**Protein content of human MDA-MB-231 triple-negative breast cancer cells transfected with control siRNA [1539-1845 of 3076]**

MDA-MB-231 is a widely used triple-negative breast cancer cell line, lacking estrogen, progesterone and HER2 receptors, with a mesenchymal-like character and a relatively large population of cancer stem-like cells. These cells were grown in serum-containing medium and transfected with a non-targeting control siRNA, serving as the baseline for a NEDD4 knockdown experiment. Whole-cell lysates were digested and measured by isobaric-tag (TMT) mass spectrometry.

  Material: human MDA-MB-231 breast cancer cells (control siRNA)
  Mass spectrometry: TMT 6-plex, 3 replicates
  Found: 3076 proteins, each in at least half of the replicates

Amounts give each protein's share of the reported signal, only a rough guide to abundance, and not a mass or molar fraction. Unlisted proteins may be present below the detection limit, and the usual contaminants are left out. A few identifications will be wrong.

gene name	accession	description	share (ppm)
UQCRQ	O14949	Cytochrome b-c1 complex subunit 8	95
MRPL11	Q9Y3B7	Large ribosomal subunit protein uL11m	95
TRIP11	Q15643	Thyroid receptor-interacting protein 11	95
RRP12	Q5JTH9	RRP12-like protein	94
ZNF326	Q5BKZ1	DBIRD complex subunit ZNF326	94
SUPT6H	Q7KZ85	Transcription elongation factor SPT6	94
SEC13	P55735	Protein SEC13 homolog	94
OAT	P04181	Ornithine aminotransferase, mitochondrial	94
CNOT1	A5YKK6	CCR4-NOT transcription complex subunit 1	94
TMED9/TMED4	Q9BVK6	Transmembrane emp24 domain-containing protein 9	94
USP7	Q93009	Ubiquitin carboxyl-terminal hydrolase 7	93
UTP15	Q8TED0	U3 small nucleolar RNA-associated protein 15 homolog	93
FTL	P02792	Ferritin light chain	93
DFFA	O00273	DNA fragmentation factor subunit alpha	93
TP53RK	Q96S44	EKC/KEOPS complex subunit TP53RK	93
ARL3	P36405	ADP-ribosylation factor-like protein 3	93
PPA2	Q9H2U2	Inorganic pyrophosphatase 2, mitochondrial	93
REPS1	Q96D71	RalBP1-associated Eps domain-containing protein 1	93
DLG1	Q12959	Disks large homolog 1	93
NLN	Q9BYT8	Neurolysin, mitochondrial	93
KIFBP	Q96EK5	KIF-binding protein	93
SMARCC2	Q8TAQ2	SWI/SNF complex subunit SMARCC2	93
PAPOLA/PAPOLB	P51003	Poly(A) polymerase alpha	92
VPS29	Q9UBQ0	Vacuolar protein sorting-associated protein 29	92
POLR1E	Q9GZS1	DNA-directed RNA polymerase I subunit RPA49	92
CD46	P15529	Membrane cofactor protein	92
DPM1	O60762	Dolichol-phosphate mannosyltransferase subunit 1	92
MYO6	Q9UM54	Unconventional myosin-VI	92
TMEM165	Q9HC07	Putative divalent cation/proton antiporter TMEM165	92
APLP2	Q06481	Amyloid beta precursor like protein 2	92
GMPPB	Q9Y5P6	Mannose-1-phosphate guanylyltransferase catalytic subunit beta	92
TIMM8A	O60220	Mitochondrial import inner membrane translocase subunit Tim8 A	91
AGK	Q53H12	Acylglycerol kinase, mitochondrial	91
RAVER1	Q8IY67	Ribonucleoprotein PTB-binding 1	91
TRIR	Q9BQ61	Telomerase RNA component interacting RNase	91
GNAI3	P08754	Guanine nucleotide-binding protein G(i) subunit alpha-3	91
PDHX	O00330	Pyruvate dehydrogenase protein X component, mitochondrial	90
ENOPH1	Q9UHY7	Enolase-phosphatase E1	90
PTPN23	Q9H3S7	Tyrosine-protein phosphatase non-receptor type 23	90
PSME2	Q9UL46	Proteasome activator complex subunit 2	90
GSTK1	Q9Y2Q3	Glutathione S-transferase kappa 1	90
NAXE	Q8NCW5	NAD(P)H-hydrate epimerase	90
ARHGAP29	Q52LW3	Rho GTPase-activating protein 29	90
YBX3	P16989	Y-box-binding protein 3	89
MCMBP	Q9BTE3	Mini-chromosome maintenance complex-binding protein	89
NT5DC1	Q5TFE4	5'-nucleotidase domain-containing protein 1	89
SLC29A1	Q99808	Equilibrative nucleoside transporter 1	89
CTR9	Q6PD62	RNA polymerase-associated protein CTR9 homolog	89
DIABLO	Q9NR28	Diablo IAP-binding mitochondrial protein	89
PPP1CC	P36873	Serine/threonine-protein phosphatase PP1-gamma catalytic subunit	89
GPS1	Q13098	COP9 signalosome complex subunit 1	89
SMARCC1	Q92922	SWI/SNF complex subunit SMARCC1	88
POP1	Q99575	Ribonucleases P/MRP protein subunit POP1	88
WBP11	Q9Y2W2	WW domain-binding protein 11	88
CLNS1A	P54105	Methylosome subunit pICln	88
SART3	Q15020	Spliceosome associated factor 3, U4/U6 recycling protein	88
MTPN	P58546	Myotrophin	88
USP39	Q53GS9	Ubiquitin carboxyl-terminal hydrolase 39	88
SETD7	Q8WTS6	Histone-lysine N-methyltransferase SETD7	87
ETHE1	O95571	Persulfide dioxygenase ETHE1, mitochondrial	87
CLGN	O14967	Calmegin	87
PLAUR	Q03405	Urokinase plasminogen activator surface receptor	87
COX6B1	P14854	Cytochrome c oxidase subunit 6B1	87
PDCD2L	Q9BRP1	Programmed cell death protein 2-like	87
TRMT112	Q9UI30	Multifunctional methyltransferase subunit TRM112-like protein	87
RCN2	Q14257	Reticulocalbin-2	87
LGALS3	P17931	Galectin-3	87
LIMS1	P48059	LIM and senescent cell antigen-like-containing domain protein 1	87
UBA3	Q8TBC4	NEDD8-activating enzyme E1 catalytic subunit	87
EXOSC1	Q9Y3B2	Exosome complex component CSL4	87
RGS10	O43665	Regulator of G-protein signaling 10	86
PLCB3	Q01970	1-phosphatidylinositol 4,5-bisphosphate phosphodiesterase beta-3	86
REXO2	Q9Y3B8	Oligoribonuclease, mitochondrial	86
PAWR	Q96IZ0	PRKC apoptosis WT1 regulator protein	86
HMGN2	P05204	Non-histone chromosomal protein HMG-17	86
THYN1	Q9P016	Thymocyte nuclear protein 1	86
RBM17	Q96I25	Splicing factor 45	86
DPM3	Q9P2X0	Dolichol-phosphate mannosyltransferase subunit 3	86
PAF1	Q8N7H5	RNA polymerase II-associated factor 1 homolog	86
CAB39	Q9Y376	Calcium-binding protein 39	86
SPATS2L	Q9NUQ6	SPATS2-like protein	86
CMSS1	Q9BQ75	Protein CMSS1	85
GATAD2A	Q86YP4	Transcriptional repressor p66-alpha	85
GORASP2	Q9H8Y8	Golgi reassembly-stacking protein 2	85
ATP6V1G1/ATP6V1G2	O75348	V-type proton ATPase subunit G 1	85
IQGAP3	Q86VI3	Ras GTPase-activating-like protein IQGAP3	85
NUP88	Q99567	Nuclear pore complex protein Nup88	85
PSMG2	Q969U7	Proteasome assembly chaperone 2	85
WDHD1	O75717	WD repeat and HMG-box DNA-binding protein 1	85
MCCC2	Q9HCC0	Methylcrotonoyl-CoA carboxylase beta chain, mitochondrial	85
RRP9	O43818	U3 small nucleolar RNA-interacting protein 2	84
PTRH2	Q9Y3E5	Peptidyl-tRNA hydrolase 2, mitochondrial	84
ARPC3	O15145	Actin-related protein 2/3 complex subunit 3	84
IQGAP2	Q13576	Ras GTPase-activating-like protein IQGAP2	84
SDAD1	Q9NVU7	Protein SDA1 homolog	84
HBS1L	Q9Y450	HBS1-like protein	84
DPP9	Q86TI2	Dipeptidyl peptidase 9	84
DCTN3	O75935	Dynactin subunit 3	83
LARP4	Q71RC2	La-related protein 4	83
GPRC5A	Q8NFJ5	Retinoic acid-induced protein 3	83
ZNF622	Q969S3	Cytoplasmic 60S subunit biogenesis factor ZNF622	83
DIMT1	Q9UNQ2	Dimethyladenosine transferase	83
CPSF6	Q16630	Cleavage and polyadenylation specificity factor subunit 6	83
DNAJC3	Q13217	DnaJ homolog subfamily C member 3	83
YTHDF1	Q9BYJ9	YTH domain-containing family protein 1	83
GPAT3	Q53EU6	Glycerol-3-phosphate acyltransferase 3	83
EIF2B4	Q9UI10	Translation initiation factor eIF2B subunit delta	83
IFIT3	O14879	Interferon-induced protein with tetratricopeptide repeats 3	83
APIP	Q96GX9	Methylthioribulose-1-phosphate dehydratase	83
RELA	Q04206	Transcription factor p65	83
RPAP3	Q9H6T3	RNA polymerase II-associated protein 3	83
MMS19	Q96T76	MMS19 nucleotide excision repair protein homolog	83
SON	P18583	Protein SON	82
SNRPC	P09234	U1 small nuclear ribonucleoprotein C	82
RFTN1	Q14699	Raftlin	82
SLK	Q9H2G2	STE20-like serine/threonine-protein kinase	82
ANKRD17	O75179	Ankyrin repeat domain-containing protein 17	82
MYG1	Q9HB07	MYG1 exonuclease	82
MRPL53	Q96EL3	Large ribosomal subunit protein mL53	82
SLTM	Q9NWH9	SAFB-like transcription modulator	82
CHMP2A	O43633	Charged multivesicular body protein 2a	82
P4HA1	P13674	Prolyl 4-hydroxylase subunit alpha-1	82
SYMPK	Q92797	Symplekin	82
CD63	P08962	CD63 antigen	81
SEC24D	O94855	Protein transport protein Sec24D	81
PBK	Q96KB5	Lymphokine-activated killer T-cell-originated protein kinase	81
ABCF3	Q9NUQ8	ATP-binding cassette sub-family F member 3	81
RBM12B	Q8IXT5	RNA-binding protein 12B	81
AMPD2	Q01433	AMP deaminase 2	81
ERLIN2	O94905	Erlin-2	81
PCF11	O94913	Pre-mRNA cleavage complex 2 protein Pcf11	81
MSH6	P52701	DNA mismatch repair protein Msh6	81
SEL1L	Q9UBV2	Protein sel-1 homolog 1	81
ACSL3	O95573	Fatty acid CoA ligase Acsl3	81
ASF1B	Q9NVP2	Histone chaperone ASF1B	81
PRRC1	Q96M27	Protein PRRC1	81
AIP	O00170	AH receptor-interacting protein	80
SNW1	Q13573	SNW domain-containing protein 1	80
NOP16	Q9Y3C1	Nucleolar protein 16	80
CHMP1A	Q9HD42	Charged multivesicular body protein 1a	80
SLC25A10	Q9UBX3	Mitochondrial dicarboxylate carrier	80
C11orf98	E9PRG8	Uncharacterized protein C11orf98	80
PURA	Q00577	Transcriptional activator protein Pur-alpha	80
ACOT13	Q9NPJ3	Acyl-coenzyme A thioesterase 13	80
ZC3H13	Q5T200	Zinc finger CCCH domain-containing protein 13	80
OSBPL3	Q9H4L5	Oxysterol-binding protein-related protein 3	80
POLR2L	P62875	DNA-directed RNA polymerases I, II, and III subunit RPABC5	80
TSG101	Q99816	Tumor susceptibility gene 101 protein	80
ATG3	Q9NT62	Ubiquitin-like-conjugating enzyme ATG3	79
DHFR/DHFR2	P00374	Dihydrofolate reductase	79
RBM33	Q96EV2	RNA-binding protein 33	79
WDR74	Q6RFH5	WD repeat-containing protein 74	79
WDR70	Q9NW82	WD repeat-containing protein 70	79
KIF3B/KIF3C	O15066	Kinesin-like protein KIF3B	79
COPE	O14579	Coatomer subunit epsilon	79
SREK1	Q8WXA9	Splicing regulatory glutamine/lysine-rich protein 1	79
BOLA2	Q9H3K6	BolA-like protein 2	79
PRPF31	Q8WWY3	U4/U6 small nuclear ribonucleoprotein Prp31	79
COPS5	Q92905	COP9 signalosome complex subunit 5	78
RRP8	O43159	Ribosomal RNA-processing protein 8	78
CUTA	O60888	Protein CutA	78
PKN2	Q16513	Serine/threonine-protein kinase N2	78
NUP107	P57740	Nuclear pore complex protein Nup107	78
ARAF/RAF1/BRAF	P10398	Serine/threonine-protein kinase A-Raf	78
NUP133	Q8WUM0	Nuclear pore complex protein Nup133	78
LAMP2	P13473	Lysosome-associated membrane glycoprotein 2	78
TACC3	Q9Y6A5	Transforming acidic coiled-coil-containing protein 3	77
NUP85	Q9BW27	Nuclear pore complex protein Nup85	77
YTHDF3	Q7Z739	YTH domain-containing family protein 3	77
SPART	Q8N0X7	Spartin	77
ZC3H14	Q6PJT7	Zinc finger CCCH domain-containing protein 14	77
ACP1	P24666	Low molecular weight phosphotyrosine protein phosphatase	77
NDUFS3	O75489	NADH dehydrogenase [ubiquinone] iron-sulfur protein 3, mitochondrial	77
ITGA5	P08648	Integrin alpha-5	77
TMED2	Q15363	Transmembrane emp24 domain-containing protein 2	77
CTBP1/CTBP2	Q13363	C-terminal-binding protein 1	77
SMIM12	Q96EX1	Small integral membrane protein 12	76
KMT2C	Q8NEZ4	Histone-lysine N-methyltransferase 2C	76
EPG5	Q9HCE0	Ectopic P granules protein 5 homolog	76
ACAD9	Q9H845	Complex I assembly factor ACAD9, mitochondrial	76
PHF5A	Q7RTV0	PHD finger-like domain-containing protein 5A	76
NUCB1	Q02818	Nucleobindin-1	76
ZFR	Q96KR1	Zinc finger RNA-binding protein	76
TEX264	Q9Y6I9	Testis-expressed protein 264	75
STK4	Q13043	Serine/threonine-protein kinase 4	75
RBPJ	Q06330	Recombining binding protein suppressor of hairless	75
RABGGTB	P53611	Geranylgeranyl transferase type-2 subunit beta	75
BOD1L1	Q8NFC6	Biorientation of chromosomes in cell division protein 1-like 1	75
RAD23A	P54725	UV excision repair protein RAD23 homolog A	75
FKBP2	P26885	Peptidyl-prolyl cis-trans isomerase FKBP2	75
CHERP	Q8IWX8	Calcium homeostasis endoplasmic reticulum protein	75
PDE12	Q6L8Q7	2',5'-phosphodiesterase 12	74
PML	P29590	Protein PML	74
KIF4A	O95239	Chromosome-associated kinesin KIF4A	74
COASY	Q13057	Bifunctional coenzyme A synthase	74
TM9SF4	Q92544	Transmembrane 9 superfamily member 4	74
ENOSF1/IQCE/MCM3AP	Q7L5Y1	Mitochondrial enolase superfamily member 1	74
ACSL5	Q9ULC5	Long-chain-fatty-acid--CoA ligase 5	74
MAVS	Q7Z434	Mitochondrial antiviral-signaling protein	74
TXLNG	Q9NUQ3	Gamma-taxilin	74
FUT8	Q9BYC5	Alpha-(1,6)-fucosyltransferase	74
CIAPIN1	Q6FI81	Anamorsin	74
BROX	Q5VW32	BRO1 domain-containing protein BROX	74
SEPTIN10	Q9P0V9	Septin-10	74
MTREX	P42285	Exosome RNA helicase MTR4	74
PPP2CB	P62714	Serine/threonine-protein phosphatase 2A catalytic subunit beta isoform	74
SF3B6	Q9Y3B4	Splicing factor 3B subunit 6	74
GALE	Q14376	UDP-glucose 4-epimerase	73
CRYZ	Q08257	Quinone oxidoreductase	73
RBMS1/RBMS2/RBMS3	P29558	RNA-binding motif, single-stranded-interacting protein 1	73
ADNP	Q9H2P0	Activity-dependent neuroprotector homeobox protein	73
RIOX1	Q9H6W3	Ribosomal oxygenase 1	73
PAFAH1B2	P68402	Platelet-activating factor acetylhydrolase IB subunit alpha2	73
RNMT	O43148	mRNA cap guanine-N(7) methyltransferase	73
ALDH16A1	Q8IZ83	Aldehyde dehydrogenase family 16 member A1	73
SUMO1	P63165	Small ubiquitin-related modifier 1	73
SEC63	Q9UGP8	Translocation protein SEC63 homolog	73
PROSER2	Q86WR7	Proline and serine-rich protein 2	73
NIFK	Q9BYG3	MKI67 FHA domain-interacting nucleolar phosphoprotein	72
RAB13	P51153	Ras-related protein Rab-13	72
FAM114A2	Q9NRY5	Protein FAM114A2	72
NLE1	Q9NVX2	Notchless protein homolog 1	72
POLR1C	O15160	DNA-directed RNA polymerases I and III subunit RPAC1	72
ABCB7	O75027	Iron-sulfur clusters transporter ABCB7, mitochondrial	72
ERGIC1	Q969X5	Endoplasmic reticulum-Golgi intermediate compartment protein 1	72
NDUFAB1	O14561	Acyl carrier protein, mitochondrial	72
SQOR	Q9Y6N5	Sulfide:quinone oxidoreductase, mitochondrial	72
SLC7A5	Q01650	Large neutral amino acids transporter small subunit 1	72
MOB1A/MOB1B	Q9H8S9	MOB kinase activator 1A	72
NMES1	Q9C002	Normal mucosa of esophagus-specific gene 1 protein	72
HIP1	O00291	Huntingtin-interacting protein 1	72
PHLDB2	Q86SQ0	Pleckstrin homology-like domain family B member 2	72
EML4	Q9HC35	Echinoderm microtubule-associated protein-like 4	72
FNBP1	Q96RU3	Formin-binding protein 1	72
GMDS	O60547	GDP-mannose 4,6 dehydratase	72
CHID1	Q9BWS9	Chitinase domain-containing protein 1	72
PPP4R3A	Q6IN85	Serine/threonine-protein phosphatase 4 regulatory subunit 3A	71
ABCA3/ZNF512B	Q99758	Phospholipid-transporting ATPase ABCA3	71
GSTZ1	O43708	Maleylacetoacetate isomerase	71
DYNLRB1/DYNLRB2	Q9NP97	Dynein light chain roadblock-type 1	71
RIOX2	Q8IUF8	Ribosomal oxygenase 2	71
LIG1	P18858	DNA ligase 1	71
LPP	Q93052	Lipoma-preferred partner	71
THOC5	Q13769	THO complex subunit 5	71
GOLGA4	Q13439	Golgin subfamily A member 4	71
LNPEP	Q9UIQ6	Leucyl-cystinyl aminopeptidase	71
HCCS	P53701	Holocytochrome c-type synthase	71
HACD3	Q9P035	Very-long-chain (3R)-3-hydroxyacyl-CoA dehydratase 3	71
TRAF2	Q12933	TNF receptor-associated factor 2	71
AKR1C3	P42330	Aldo-keto reductase family 1 member C3	71
POLR2D	O15514	DNA-directed RNA polymerase II subunit RPB4	70
TRMT5	Q32P41	tRNA (guanine(37)-N(1))-methyltransferase	70
NXF1	Q9UBU9	Nuclear RNA export factor 1	70
GMPR2	Q9P2T1	GMP reductase 2	70
SPEN	Q96T58	Msx2-interacting protein	70
NRBP1	Q9UHY1	Nuclear receptor-binding protein	69
PRKACA/PRKACB/PRKACG	P17612	cAMP-dependent protein kinase catalytic subunit alpha	69
CDC27	P30260	Cell division cycle protein 27 homolog	69
COPS2	P61201	COP9 signalosome complex subunit 2	69
CGAS	Q8N884	Cyclic GMP-AMP synthase	69
AKT1	P31749	RAC-alpha serine/threonine-protein kinase	69
NOA1	Q8NC60	Nitric oxide-associated protein 1	69
KIF2A	O00139	Kinesin-like protein KIF2A	68
MRPS25	P82663	Small ribosomal subunit protein mS25	68
SYNJ2BP	P57105	Synaptojanin-2-binding protein	68
RIPK1	Q13546	Receptor-interacting serine/threonine-protein kinase 1	68
USP36	Q9P275	Ubiquitin carboxyl-terminal hydrolase 36	68
COX5B	P10606	Cytochrome c oxidase subunit 5B, mitochondrial	68
PLAU	P00749	Urokinase-type plasminogen activator	68
CCDC86	Q9H6F5	Coiled-coil domain-containing protein 86	68
EIF2AK2	P19525	Interferon-induced, double-stranded RNA-activated protein kinase	68
CUL5	Q93034	Cullin-5	67
GTF2F2	P13984	General transcription factor IIF subunit 2	67
XAB2	Q9HCS7	Pre-mRNA-splicing factor SYF1	67
TMX1	Q9H3N1	Thioredoxin-related transmembrane protein 1	67
UBE2S	Q16763	Ubiquitin-conjugating enzyme E2 S	67
AGO2	Q9UKV8	Protein argonaute-2	67
NUCKS1	Q9H1E3	Nuclear ubiquitous casein and cyclin-dependent kinase substrate 1	67
BMS1	Q14692	Ribosome biogenesis protein BMS1 homolog	67
VAC14	Q08AM6	Protein VAC14 homolog	67
RRP15	Q9Y3B9	RRP15-like protein	67
SLC4A1AP	Q9BWU0	Kanadaptin	67
ZNRD2	O60232	Protein ZNRD2	67
QKI	Q96PU8	KH domain-containing RNA-binding protein QKI	67
RBBP7	Q16576	Histone-binding protein RBBP7	66
ACYP1	P07311	Acylphosphatase-1	66
TMEM33	P57088	Transmembrane protein 33	66
BRD4	O60885	Bromodomain-containing protein 4	66
UPP1	Q16831	Uridine phosphorylase 1	66
PPP6R3	Q5H9R7	Serine/threonine-protein phosphatase 6 regulatory subunit 3	66
PEX19	P40855	Peroxisomal biogenesis factor 19	66
ACTR1B	P42025	Beta-centractin	66
TSPAN3	O60637	Tetraspanin-3	66
POLR1A	O95602	DNA-directed RNA polymerase I subunit RPA1	66
YY1	P25490	Transcriptional repressor protein YY1	66
MAP1S	Q66K74	Microtubule-associated protein 1S	66
DUT	P33316	Deoxyuridine 5'-triphosphate nucleotidohydrolase, mitochondrial	66
ARHGAP17	Q68EM7	Rho GTPase-activating protein 17	66
IRGQ	Q8WZA9	Immunity-related GTPase family Q protein	66
MRPL1	Q9BYD6	Large ribosomal subunit protein uL1m	66
RAP2C	Q9Y3L5	Ras-related protein Rap-2c	66
KCMF1	Q9P0J7	E3 ubiquitin-protein ligase KCMF1	66
UBE2O	Q9C0C9	(E3-independent) E2 ubiquitin-conjugating enzyme	65
MRPL12	P52815	Large ribosomal subunit protein bL12m	65
CCDC47	Q96A33	PAT complex subunit CCDC47	65
HP1BP3	Q5SSJ5	Heterochromatin protein 1-binding protein 3	65
NT5C	Q8TCD5	5'(3')-deoxyribonucleotidase, cytosolic type	65